A0A804NTK6 (Phenylalanine ammonia-lyase), Zea mays

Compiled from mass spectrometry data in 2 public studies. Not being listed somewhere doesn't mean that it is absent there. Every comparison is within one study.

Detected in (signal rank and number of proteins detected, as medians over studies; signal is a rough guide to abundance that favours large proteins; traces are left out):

root  rank 280 of 1000 (2 studies, 170 to 380)
leaf  rank 850 of 1500 (1 study)

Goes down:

PEG osmotic stress vs control in tolerant line [leaves of popcorn maize seedlings of the osmotic-tolerant inbred line 1824-2]: quantified only in Tolerant control (n=3)
PEG osmotic stress vs control in sensitive line [leaves of popcorn maize seedlings of the osmotic-sensitive inbred line 1877-3]: quantified only in Sensitive control (n=3)